## Mucic acid

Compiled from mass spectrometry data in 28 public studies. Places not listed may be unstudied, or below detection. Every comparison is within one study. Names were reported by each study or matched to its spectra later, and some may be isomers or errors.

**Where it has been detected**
- liver (Mus musculus)  3 studies
- blood plasma (Mus musculus)  2 studies
- blood serum (Mus musculus)  2 studies
- hippocampus (Mus musculus)  2 studies
- whole plant (Arabidopsis thaliana)  1 study
- inflorescence (Arabidopsis thaliana)  1 study
- leaf (Arabidopsis thaliana)  1 study
- root (Arabidopsis thaliana)  1 study
- plant tissue (Arundina graminifolia)  1 study
- plant tissue (Begonia cucullata)  1 study
- plant tissue (Clematis chinensis)  1 study
- plant tissue (Coptis chinensis)  1 study
- fruit (Fragaria x ananassa)  1 study
- plant tissue (Glycine max)  1 study
- latex (Hevea brasiliensis)  1 study
- feces (Homo sapiens)  1 study
- urine (Homo sapiens)  1 study
- IMR-90 cells (Homo sapiens)  1 study
- leaf (Lactuca sativa)  1 study
- whole plant (Leonurus japonicus)  1 study
- plant tissue (Lespedeza thunbergii subsp. formosa)  1 study
- fruit (Malus domestica)  1 study
- plant tissue (Manihot esculenta)  1 study
- several tissues (Melia azedarach)  1 study
- gut (Mus musculus)  1 study
- feces (Mus musculus)  1 study
- feces (Mus musculus with Bacteroides acidifaciens)  1 study
- feces (Mus musculus with Clostridia)  1 study
- feces (Mus musculus with Escherichia coli)  1 study
- kidney (Mus musculus)  1 study
- bone marrow-derived macrophages (Mus musculus)  1 study
- small intestine contents (Mus musculus)  1 study
- cecal contents (Mus musculus with Clostridium sporogenes)  1 study
- feces (Mus musculus with Clostridium sporogenes)  1 study
- urine (Mus musculus)  1 study
- cecal contents (Mus musculus with Bacteroides thetaiotaomicron with Clostridium sporogenes with Escherichia coli)  1 study
- cecal contents (Mus musculus with Bacteroides thetaiotaomicron with Clostridium sporogenes with Escherichia coli with Clostridioides difficile)  1 study
- hypothalamus (Mus musculus)  1 study
- medulla (Mus musculus)  1 study
- midbrain (Mus musculus)  1 study
- olfactory bulb (Mus musculus)  1 study
- pons (Mus musculus)  1 study
- thalamus (Mus musculus)  1 study
- basal ganglia (Mus musculus)  1 study
- brown adipose tissue (Mus musculus)  1 study
- cecum (Mus musculus)  1 study
- cecum (Mus musculus with microbial community)  1 study
- spleen (Mus musculus)  1 study
- amygdala (Mus musculus)  1 study
- leaf (Ocimum basilicum)  1 study
- plant tissue (Persicaria chinensis)  1 study
- plant tissue (Phyllostachys edulis)  1 study
- plant tissue (Pithecellobium dulce)  1 study
- cerebral cortex (Rattus norvegicus)  1 study
- plant tissue (Rhynchosia volubilis)  1 study
- plant tissue (Schisandra chinensis)  1 study
- fruit (Solanum lycopersicum)  1 study
- plant tissue (Tamarindus indica)  1 study
- grain (Triticum aestivum)  1 study
- small intestine contents (microbial community with Mus musculus)  1 study

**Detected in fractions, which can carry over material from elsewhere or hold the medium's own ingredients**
- reactor water, culture medium (microbial community)  1 study

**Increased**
- high-fat diet vs normal diet, in blood plasma of C57BL/6 mice: 1.6x (n=5)
- streptomycin treatment vs untreated, in cecal contents of adult C57BL/6 mice: quantified only in Cecum streptomycin (n=4)
- fldC mutant vs wild-type Clostridium sporogenes colonization, in cecal contents of germ-free Swiss Webster mice mono-colonized with Clostridium sporogenes: 2.3x (n=5)
- fiber-rich vs fiber-free diet, both germ-free, in cecal contents of germ-free BALB/c mice: 7.8x (n=4)

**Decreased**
- wild-type C. difficile R20291 infection vs uninfected, in cecal contents of gnotobiotic Swiss Webster mice colonized with B. thetaiotaomicron, C. sporogenes and E. coli: 2.5x (n=4)
- toxin-deficient C. difficile R20291 infection vs uninfected, in cecal contents of gnotobiotic Swiss Webster mice colonized with B. thetaiotaomicron, C. sporogenes and E. coli: 1.9x (n=4)
- fiber-rich vs fiber-free diet, both colonized with 14SM, in cecal contents of BALB/c mice colonized with a 14-member synthetic human gut microbiota: quantified only in 14SM fiber-free (n=4)
- Clostridia consortium colonization vs germ-free, in feces of germ-free C57BL/6 mice: 11x (n=4)
- Escherichia coli colonization vs germ-free, in feces of germ-free C57BL/6 mice: 6.1x (n=3)